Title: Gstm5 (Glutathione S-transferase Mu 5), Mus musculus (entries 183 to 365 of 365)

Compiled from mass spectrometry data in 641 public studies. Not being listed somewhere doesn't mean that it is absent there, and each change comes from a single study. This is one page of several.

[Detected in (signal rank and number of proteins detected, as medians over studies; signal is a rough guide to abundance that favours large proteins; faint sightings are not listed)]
* pelvis — rank 2000 of 6100 (1 study)
* glomeruli — rank 2500 of 9700 (1 study)
* C2C12 cells — rank 2100 of 7200 (1 study)
* liver — rank 1800 of 5300 (68 studies, middle half 1600 to 2400)
* forearm bone — rank 2000 of 6400 (1 study)
* C2C12 myoblasts — rank 1100 of 1700 (1 study)
* skin fibroblasts — rank 1900 of 5400 (1 study)
* cancer-associated fibroblasts — rank 1900 of 5500 (1 study)
* femur — rank 2100 of 6200 (1 study)
* LLC cells — rank 1900 of 5500 (1 study)
* embryonic fibroblasts — rank 2100 of 5900 (22 studies, middle half 1500 to 2200)
* colon epithelial cells — rank 2200 of 6800 (3 studies, 1800 to 2500)
* Neuro-2a cells — rank 2000 of 5200 (4 studies, 660 to 4600)
* ileum — rank 2200 of 6100 (1 study)
* GT1-7 cells — rank 1700 of 3700 (1 study)
* jejunum — rank 2100 of 5400 (3 studies, 1700 to 2500)
* mIMCD3 cells — rank 2200 of 5400 (1 study)
* kidney glomerulus — rank 2800 of 8800 (1 study)
* LM3 cells — rank 2300 of 5800 (1 study)
* intestinal epithelial cells — rank 2600 of 7300 (1 study)
* cerebral microvessels — rank 1500 of 2300 (1 study)
* N9 microglia — rank 2500 of 6300 (1 study)
* fibroblasts — rank 2500 of 6400 (2 studies, 1800 to 3200)
* bone marrow-derived macrophages — rank 2500 of 6300 (5 studies, 2100 to 4100)
* immortalized macrophages — rank 2300 of 4900 (1 study)
* gonadal white adipocytes — rank 2800 of 7600 (1 study)
* cortical neurons (Mus musculus with West Nile virus) — rank 2300 of 4800 (1 study)
* lymph node fibroblastic reticular cells — rank 1700 of 2800 (1 study)
* blood basophils — rank 2000 of 3700 (1 study)
* hepatocytes — rank 2800 of 6600 (3 studies, 1800 to 4500)
* CLU177 cells — rank 2200 of 4100 (1 study)
* Hepa 1-6 cells — rank 2700 of 6100 (2 studies, 1900 to 3500)
* B16-F10 cells — rank 3000 of 7400 (1 study)
* tenocytes — rank 2700 of 6200 (1 study)
* blood myeloid cells — rank 2700 of 6000 (1 study)
* AML12 cells — rank 2700 of 5800 (2 studies, 2300 to 3200)
* alveolar type 2 cells — rank 2200 of 3700 (1 study)
* colon epithelium (Mus musculus with Citrobacter rodentium) — rank 3000 of 6300 (1 study)
* lung tumor — rank 2700 of 5000 (2 studies, 2100 to 3400)
* immortalized bone marrow-derived macrophages — rank 2900 of 5400 (2 studies, 2500 to 3400)
* embryonic stem cells — rank 3100 of 5700 (5 studies, 2200 to 5100)
* hepatoma cells — rank 3800 of 8600 (1 study)
* peritoneal macrophages — rank 3400 of 6800 (1 study)
* bEnd.3 cells — rank 3100 of 5300 (2 studies, 2800 to 3400)
* gastric epithelial cells — rank 2800 of 4400 (1 study)
* small intestine epithelium — rank 2900 of 4200 (2 studies, 2500 to 3300)
* blood progenitor cells — rank 4000 of 8300 (1 study)
* splenic red pulp macrophages — rank 3600 of 6400 (1 study)
* thymus — rank 4200 of 7900 (2 studies, 3000 to 5300)
* small cell lung cancer cells — rank 3600 of 5700 (1 study)
* gastruloids — rank 3400 of 5000 (1 study)
* MEF cells — rank 3500 of 5100 (1 study)
* J774A.1 cells — rank 3800 of 5900 (1 study)
* IMG microglial cells — rank 4500 of 7700 (2 studies, 4000 to 5000)
* CGR8 cells — rank 4000 of 6000 (1 study)
* γδT17 cells — rank 4100 of 6100 (1 study)
* mast cells — rank 4500 of 6600 (1 study)

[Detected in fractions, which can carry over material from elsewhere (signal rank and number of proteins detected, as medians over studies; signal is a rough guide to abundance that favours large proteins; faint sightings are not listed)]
* hippocampus, cytosol — rank 52 of 7800 (1 study)
* cerebral cortex, cytosol — rank 65 of 8200 (1 study)
* hippocampus, soluble fraction — rank 120 of 1500 (1 study)
* striatum, synaptosomes — rank 380 of 7800 (1 study)
* mesothelial cells, cytosol — rank 340 of 4200 (1 study)
* cerebral cortex, synaptosomes — rank 430 of 6400 (2 studies, 120 to 740)
* hippocampus, synaptosomes — rank 380 of 4800 (5 studies, 140 to 760)
* gastrocnemius muscle, soluble fraction — rank 360 of 4300 (1 study)
* Melan-A cells, extracellular vesicles — rank 160 of 830 (1 study)
* skeletal muscle, cytosol — rank 250 of 1500 (1 study)
* cerebral cortex, synaptoneurosomes — rank 620 of 8600 (1 study)
* brain, synaptic vesicles — rank 390 of 3100 (1 study)
* cortical cultures, culture medium (Mus musculus with Human alphaherpesvirus 1) — rank 380 of 2600 (1 study)
* cerebral cortex, synaptic membranes — rank 250 of 1100 (1 study)
* cortical cultures, culture medium — rank 380 of 2500 (1 study)
* hippocampus, P2 membrane fraction — rank 420 of 2900 (1 study)
* brain, synaptoneurosomes — rank 540 of 4300 (1 study)
* testis, 80S ribosomes — rank 330 of 1400 (1 study)
* MIN6 cells, culture medium — rank 300 of 1100 (1 study)
* inferior colliculus, synaptosome-enriched P2 fraction — rank 640 of 4700 (1 study)
* brain, extracellular vesicles — rank 430 of 2100 (3 studies, 270 to 580)
* synaptosomes — rank 530 of 3000 (1 study)
* striatum, synaptic membranes — rank 480 of 2400 (1 study)
* frontal cortex, synaptosomes — rank 560 of 2800 (1 study)
* astrocytes, culture medium — rank 640 of 3400 (1 study)
* brain microvessels, microvascular fragments — rank 1000 of 9100 (1 study)
* embryonic fibroblasts, cytoplasm — rank 490 of 2000 (1 study)
* brain, mitochondria — rank 580 of 2400 (1 study)
* spinal cord, insoluble fraction — rank 750 of 3800 (1 study)
* retina, membranes — rank 880 of 4200 (1 study)
* heart left ventricle, soluble fraction — rank 940 of 3800 (1 study)
* brain, membranes — rank 890 of 3200 (3 studies, 330 to 1300)
* skeletal muscle, soluble fraction — rank 890 of 3100 (1 study)
* liver, cytoplasm — rank 1400 of 6600 (1 study)
* cortical neuron neurites, neurites — rank 1200 of 4500 (1 study)
* kidney, nuclear extract — rank 1500 of 7200 (1 study)
* cortical neuron soma, soma — rank 1500 of 5800 (1 study)
* mesothelial cells, membranes — rank 1700 of 6000 (1 study)
* gonadal white adipocytes, culture medium — rank 2000 of 6900 (1 study)

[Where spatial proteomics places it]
* cytoplasm — liver

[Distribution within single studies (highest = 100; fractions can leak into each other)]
* metaphase II oocytes 100, 1-cell embryo 92, 2-cell embryo 87, 4-cell embryo 84, down to blastocyst 19
* right atrium 100, left atrium 73, right ventricle 52, left ventricle 35
* brain 100, kidney 77, liver 36
* kidney 100
* 4-cell embryo 100, morula 87, MII oocytes 83, late 2-cell embryo 81, down to blastocyst 25
* microglia 100, cultured microglia 47, BV-2 cells 25
* brain 100, kidney 76, liver 23
* brain 100, skeletal muscle 88, heart 61, gonadal adipose tissue 46, down to liver 16
* dorsal spinal cord 100, sciatic nerve 36, dorsal root ganglion 31, paw skin 23
* fractions of neural stem cells: cytosol 100, whole 47, nucleus 4
* fractions of 4T1 cells: small extracellular vesicles 100, large extracellular vesicles 75, motile vesicles 59, 2800 g pellet 40, down to blebbisomes 28

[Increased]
* splenic CD23+ B cells from mice, purified and stimulated in vitro | TLR9 ligand added vs none, in wild-type B cells stimulated with anti-IgM and anti-CD40 | 2× (n=4)
* splenic CD23+ B cells from mice, purified and stimulated in vitro | TLR9 ligand added vs none, in Rock1 knockout B cells stimulated with anti-IgM and anti-CD40 | 1.9× (n=4)
* single pre-implantation mouse embryos | mTOR inhibitor (2 days) vs normal E4.5 | 1.7× (n=5)
* cortex and hippocampus of mouse brain | Lamp2a knockout vs wild type | 1.5× (n=3)
* brain of C57BL/6J mice | 4 weeks vs 1 week of age | 1.8× (n=9)
* C2C12 mouse myoblast cell lysates | Igf2 GGCT motif deletion vs wild type | 1.9×
* EpCAM+ colonic epithelial cells sorted from distal colon of C57BL/6 mice | C. rodentium-attached vs non-attached cells, CRM12 infection at 6 dpi | 1.4× (n=3)
* cultured mouse cells with wild-type ZNG1 | Beng50 vs untreated, wild-type cells | 1.9× (n=4)
* mouse embryonic stem cells (E14TG2a) differentiated towards epiblast-like cells | 72 h of epiblast-like cell induction vs untreated | quantified only in 72 h (n=4)
* mouse embryonic stem cell-derived gastruloids | 72 h vs 0 h | 1.5× (n=3)
* mouse embryonic stem cell-derived gastruloids | 96 h vs 0 h | 1.5× (n=3)
* mouse embryonic stem cell-derived gastruloids | 120 h vs 0 h | 1.6× (n=3)
* kidney of C57BL/6J mice | 4 weeks vs 1 week of age | 1.9× (n=10)
* liver of C57BL/6N-background mice | Apc/Smad4 intestinal cancer cachexia vs wild-type littermates, females | 1.4× (n=2)
* liver of C57BL/6N-background mice | Apc/Smad4 intestinal cancer cachexia vs wild-type littermates, males | 1.3× (n=2)
* livers of adult female mice after 24 h fasting | hepatocyte Tsc1 knockout vs wild type | 1.3× (n=4)
* livers of adult female mice after 24 h fasting | hepatocyte Tsc1 knockout with RagA GTP vs wild type | 1.7× (n=4)
* cytoplasmic fraction of livers from 3-month-old C57BL/6 mice | hepatocyte-specific Atg7 knockout vs control | 2.3×
* cytoplasmic fraction of livers from 3-month-old C57BL/6 mice | hepatocyte Atg7 knockout with p62 S351A vs control | 2.3×
* quiescent primary lung fibroblasts from mice, grown to confluence in culture | 450 mOsm/l medium vs 350 mOsm/l control, both at 37 °C | 1.5× (n=2)
* quiescent primary lung fibroblasts from mice, grown to confluence in culture | 32 °C vs 37 °C, both in 350 mOsm/l medium | 1.8× (n=2)
* matrix vesicles isolated from extracellular matrix of MC3T3-E1 mouse osteoblast cultures | day 21 vs day 7 of osteogenic differentiation | 1.8× (n=3)
* mouse MH22a hepatoma cells | tirapazamine-resistant subline (kept in 5 µM tirapazamine) vs parental line | 2.6× (n=3)
* SILAC heavy-labelled mouse MIN6 insulinoma cells | lean-mouse adipocyte EVs (SEC) vs vehicle | 1.9× (n=4)
* SILAC heavy-labelled mouse MIN6 insulinoma cells | lean-mouse adipocyte EVs (ultracentrifugation) vs vehicle | 2.2× (n=4)
* SILAC heavy-labelled mouse MIN6 insulinoma cells | obese-mouse adipocyte EVs (ultracentrifugation) vs vehicle | 2.2× (n=4)
* oocytes isolated from mouse ovaries | postnatal day 5 vs day 2 | 10× (n=6)
* oocytes isolated from mouse ovaries | postnatal day 10 vs day 5 | 2.1× (n=6)
* oocytes isolated from mouse ovaries | postnatal day 15 vs day 10 | 2.3× (n=6)

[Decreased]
* blastocysts from C57BL/6J female x PWK/PhJ male mice, cultured in vitro from 8-cell embryos vs full-grown oocytes of C57BL/6J female mice | blastocyst vs full-grown oocyte | 12× (n=2)
* decellularized extracellular matrix of colon from mice | DSS colitis day 80 vs healthy | 4.8× (n=5)
* EpCAM+ colonic epithelial cells sorted from distal colon of C57BL/6 mice | CRM12 C. rodentium-attached cells (6 dpi) vs uninfected | 1.4× (n=3)
* mouse embryonic fibroblasts and early iPSC colonies during reprogramming with Yamanaka factors | CYLD-deficient vs wild-type, day 4 of reprogramming | 2.9× (n=3)
* gastrocnemius muscle of adult male mice | COX10 knockout vs wild type | 1.7× (n=3)
* hearts of mice | Rbm20-R636Q homozygous (DCM) vs wild type, both given PBS | 1.4× (n=4)
* intestinal epithelial cells isolated from the colon of mice | wild-type Citrobacter rodentium infection vs uninfected | 1.3× (n=2)
* mouse MBEC4 brain microvascular endothelial cells | low arginine vs normal arginine medium, both with DMSO | 1.5× (n=3)
* mouse embryonic fibroblast (MEF) cells | osmotic stress (sucrose 450 mosm/L, 24 h) vs control medium, both mock transfected | 2.6× (n=5)
* oocyte-like cells (mini-oocytes) induced in culture from mouse embryonic stem cells vs fully grown oocytes collected from ovaries of mice | 4F mini-oocytes (day 21) vs in vivo fully grown oocytes | 26× (n=3)
* oocyte-like cells (mini-oocytes) induced in culture from mouse embryonic stem cells vs fully grown oocytes collected from ovaries of mice | 8F mini-oocytes (day 21) vs in vivo fully grown oocytes | 21× (n=3)
* mouse NIH-3T3 fibroblasts | valinomycin vs vehicle | 3.4× (n=3)
* sorted blood reticulocytes of mice | Ube2h conditional knockout (Vav1-Cre) vs wild type | 1.3× (n=3)
* right ventricle of mice | Pkp2 conditional knockout vs control | 1.3× (n=5)
* back skin of adult mice | imiquimod with vehicle gel vs vehicle gel only | 1.7× (n=6)
* spleen of C57BL/6J mice | 4 weeks vs 1 week of age | 2.7× (n=10)
* spleen of C57BL/6J mice | 8 weeks vs 4 weeks of age | 1.7× (n=10)
* tear fluid of C57BL/6 mice | female vs male, in aged mice | 3.7× (n=9)
* testis of 11-month-old male mice | human aromatase overexpression (AROM+) vs wild type | 2.9× (n=3)
* testes of adult mice | Mov10l1 conditional knockout vs littermate control | 3× (n=5)
* testis of six-week-old male C57 mice | NHWD870 (4 mg/kg, 3 weeks) vs untreated | 1.5× (n=3)

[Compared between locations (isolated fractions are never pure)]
* Mus musculus | brain capillary fraction vs whole brain lysate | 5.2× lower (n=4)
* Mus musculus | isolated brain endothelial cells vs full brain tissue | 2.2× lower (n=4)
* Mus musculus | GFP-positive interneurons vs GFP-negative cells, both from sham mice | 2.2× lower (n=6)
* Mus musculus | GFP-positive interneurons vs GFP-negative cells, both sham | 2.9× lower (n=6)
* Mus musculus | dentate gyrus granule cells vs CA pyramidal cells | 1.6× higher (n=2)
* Mus musculus | distal vs proximal colon epithelium | 1.7× higher (n=4)
* Mus musculus | dorsal spinal cord vs dorsal root ganglia | 3.3× higher (n=6)
* Mus musculus | kidney vs brain | 1.3× lower (n=2)
* Mus musculus nuclear extract | kidney vs liver, ZT4 | 7× higher (n=3)
* Mus musculus nuclear extract | kidney vs liver, ZT7 | 8.2× higher (n=3)
* Mus musculus nuclear extract | kidney vs liver, ZT10 | 7× higher (n=3)
* heart tissue of mice | left atrium vs left ventricle | 2.1× higher (n=3)
* Mus musculus | Lgr5-high cells vs Lgr5-low cells | 1.6× higher (n=12)
* Mus musculus | liver vs brain | 2.8× lower (n=2)
* Mus musculus | liver vs brain | 4.4× lower (n=2)
* Mus musculus | lung vs kidney | quantified only in kidney (n=3)
* Mus musculus nuclear extract | lung vs liver, ZT7 | 4.6× higher (n=3)
* mouse neural stem cells | nucleus vs whole cell input | 10× lower (n=4)
* mouse neural stem cells | nucleus vs cytosol | 22× lower (n=4)
* Mus musculus | podocytes vs endothelial cells | 2.4× higher (n=5)
* Mus musculus | outer nuclear layer vs photoreceptor segments, in control mice | 1.9× higher (n=6)
* heart tissue of mice | right atrium vs right ventricle | 1.9× higher (n=3)
* Mus musculus | epithelial cell-enriched fraction vs whole jejunum tissue | 2× lower (n=9)

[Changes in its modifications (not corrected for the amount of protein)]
* S121 phosphorylation (P48774): ULK1/ULK2 double knockout mouse embryonic fibroblasts | HBSS starvation (1 h) vs fed DMEM, in ULK1-re-expressing cells | 2× lower (n=5)